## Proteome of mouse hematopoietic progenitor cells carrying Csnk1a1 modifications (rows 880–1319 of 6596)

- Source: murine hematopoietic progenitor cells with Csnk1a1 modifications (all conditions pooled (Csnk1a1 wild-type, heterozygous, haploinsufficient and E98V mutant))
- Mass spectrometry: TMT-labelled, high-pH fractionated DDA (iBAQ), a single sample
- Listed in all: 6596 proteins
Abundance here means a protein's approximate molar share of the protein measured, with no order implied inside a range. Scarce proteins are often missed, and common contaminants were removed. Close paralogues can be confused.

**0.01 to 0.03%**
Abcf1; Abracl; Acaa1a/Acaa1b; Acad9; Acot13; Acp1; Actn4; Adi1.
Adsl; Adss2; Aifm1; Anxa3; Anxa7; Ap2s1; Api5; Apmap.
Apool; Arcn1; Arglu1; Arl1; Atad1; Atp1a3; Atp2a3; Atp6v0d1.
Atp6v1b2; Atp6v1e1; Atp6v1g1; Atxn10; Bak1; Bax; Bcas2; Bet1.
Blmh; Bola2; Caprin1; Cd34; Cd9; Cdk4; Chchd2; Chordc1.
Cisd2; Clic4; Cmtm7; Cndp2; Cnn2; Colgalt1; Comt; Copa.
Copb1; Copb2; Coro1b; Coro7; Cpne1; Cpne3; Cpsf6; Cpt1a.
Creb1; Csnk2b; Cstb; Ctsz; Dcps; Ddb1; Ddx1; Ddx18.
Ddx19a; Ddx19b; Ddx46; Ddx6; Dhrs1; Dlat; Dnajc7; Dnajc8.
Dnajc9; Dnmt1; Dock2; Dpm1; Dpm3; Dpp3; Dync1h1; Dynlrb1.
Ebp; Efhd2; Eif3h; Eif4b; Eif4ebp1; Eif4g1; Eif4h; Elmo1.
Emc3; Emc8; Eny2; Erap1; Erlin1; Erp44; Far1; Fen1.
Fkbp5; Frg1; Fxr1; G3bp1; Gabarapl1; Gatd3; Gclm; Gdi1.
Gfm1; Gk; Gls; Gpd2; Gpx4; Gsn; Gstm1; Gtf2i.
Hcls1; Hdlbp; Hexa; Hibadh; Hmgn5; Hnrnpdl; Hpcal1/Hpca; Hsd17b11.
Hsd17b4; Hspa14; Hsph1; Ide; Idi1; Ier3ip1; Ilk; Ipo5.
Itgb1; Jpt1; Lamp2; Lamtor5; Lap3; Lig1; Lnpep; Lsm8.
Lta4h; Luc7l3; Lyar; Map1lc3b/Map1lc3a; Mapk3; Marcksl1; Mars1; Mat2b.
Mbnl1; Micos13; Mpeg1; Mrps10; Mrps26; Mrps6; Mrto4; Ms4a3.
Msh2; Msh6; Mta2; Mtarc2; Mtch2; Mtco1; Muc13; Myo1g.
Naa15; Nans; Nasp; Ncf2; Ncln; Ndufa10; Ndufa6; Ndufa9.
Ndufab1; Ndufaf2; Ndufb10; Ndufb11; Ndufb2; Ndufs2; Ndufs6; Ndufs8.
Ndufv2; Nedd4; Nedd8; Nhp2; Nolc1; Nsf; Nt5c; Nucks1.
Nudcd2; Nudt21; Numa1; Nup210; Nup85; Nup93; Otub1; Pabpn1.
Pafah1b1; Pak2; Papss2; Parvg; Pbdc1; Pcca; Pcmt1; Pcnp.
Pcyt1a; Pdcd4; Pdcd6ip; Pes1; Pfdn2; Pfdn6; Pgm1; Phpt1.
Plcg2; Pnn; Ppil1; Ppm1g; Ppp1r7; Ppp2ca; Ppp2cb; Prep.
Prkacb; Prkar1a; Prpf31; Prpf40a; Prpf8; Psmb2; Psmb7; Psmb9.
Psmd13; Ptpa; Puf60; Qars1; Rab35; Rab5a; Rab5b; Rangap1.
Rer1; Rfc2; Rheb; Rnps1; Rps6ka1; Rrbp1; S100a4; Samsn1.
Sar1a; Sar1b; Sarnp; Sars1; Scamp2; Scamp3; Scp2; Sdf2l1.
Sec11c; Sec13; Seh1l; Septin11; Septin2; Septin6; Septin7; Septin9.
Serf2; Sf1; Sf3a1; Sf3a2; Sf3a3; Sf3b1; Sf3b2; Sf3b5.
Sf3b6; Sh3bgrl; Sh3gl1; Skic8; Slc16a1; Slc25a1; Slc25a11; Slirp.
Smarcc1; Smarce1; Smc1a; Smc3; Smc4; Snrnp200; Snrnp40; Snrpc.
Snx1; Snx5; Sord; Srp14; Srp54; Srrt; Srsf11; Stk4.
Stt3b; Sumo1; Synj2bp; Tap1; Tap2; Tcea1; Tfam; Timm23.
Timm50; Timm8a1; Timm9; Tm9sf3; Tma7; Tmco1; Tmed4; Tmed5.
Tmem97; Tmpo; Tnfaip8l2; Top1; Tpd52; Tpr; Trmt112; Tsfm.
Tsn; Tspo; Txndc12; Txndc5; Uba2; Ube2m; Ubtf; Ubxn1.
Uchl5; Ufm1; Upf1; Usp14; Vasp; Vcl; Vps35; Vrk1.
Wars1; Xpo1; Yipf5; Zc3h7b.

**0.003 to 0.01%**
Acot3/Acot5; Actl6a; Adss1; Aimp2; Alox5ap; Ap2b1; Ap3s1; Asns; Bag2; Baz1b; Brk1; Btk; Cdk2; Cdv3; Clns1a; Cops2; Cox6a1; Cse1l; Dbnl; Dennd11; Dnajc3; Ech1; Eif4g2.
Eif5b; Farsa; Farsb; Fis1; Ghitm; Gsr; Gstp1/Gstp2; Hint2; Hpf1; Hypk; Itga6; Itpa; Kpna3; Kpna4; Letm1; Lsm12; Lsm4; Magt1; Mrps25; Mrps34; Mta1; Mtf2; Nampt.
Nat10; Ncf4; Ndufb7; Nefh; Nfu1; Nip7; Nop2; Nup155; Ostf1; Pdcd5; Pdcd6; Pfdn5; Pfkm; Pmpcb; Polr2e; Ppa2; Ppat; Ppp6c; Prcp; Prkaca; Psmb10; Psmd4; Ptprc.
Pycard; Pycr3; Rfc3; Rfc5; Rprd1b; Sacm1l; Samm50; Sdhc; Sec63; Slc39a7; Smarca4; Smarcc2; Smarcd2; Smndc1; Snx2; Snx3; Spn; Sri; Stat5a; Stk24; Tacc1; Tars1; Tmem33.
Tmod3; Tpd52l2; Tra2a; Uap1l1; Uchl3/Uchl4; Ufc1; Ugt1a6; Uqcrh; Vav1; Vbp1; Vps26a; Wdr18; Wdr5; Yy1; Zmpste24; Znf207.